## Serum polar metabolites in high-fat-fed male mouse offspring of mothers fed high-fat diet through gestation and lactation

Mothers were fed a high-fat diet through gestation and lactation to model maternal obesity, or a control diet throughout. Their male C57BL/6J offspring were all fed high-fat diet after weaning, and serum was collected at 11–12 weeks of age. The study examines how maternal obesity programs the offspring's liver macrophages and fatty liver disease.

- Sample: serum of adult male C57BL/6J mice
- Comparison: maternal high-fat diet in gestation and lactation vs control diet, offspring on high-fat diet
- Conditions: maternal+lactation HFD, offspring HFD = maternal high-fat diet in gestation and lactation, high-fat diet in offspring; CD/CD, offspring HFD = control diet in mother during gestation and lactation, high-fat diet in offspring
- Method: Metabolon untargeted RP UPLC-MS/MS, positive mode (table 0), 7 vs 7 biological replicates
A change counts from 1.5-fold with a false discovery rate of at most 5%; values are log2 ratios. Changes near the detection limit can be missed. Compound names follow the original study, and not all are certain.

Of 232 compounds compared, none was higher and 1 lower in “maternal+lactation HFD, offspring HFD” than in “CD/CD, offspring HFD”.

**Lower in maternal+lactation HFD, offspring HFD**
- Dimethyl sulfone [-1.6, 7/7 agree]

Dimethyl sulfone is lower in offspring of high-fat-fed mothers. It shows the same direction whether the offspring eat control or high-fat diet. Dimethyl sulfone derives largely from diet and gut microbial sulfur metabolism.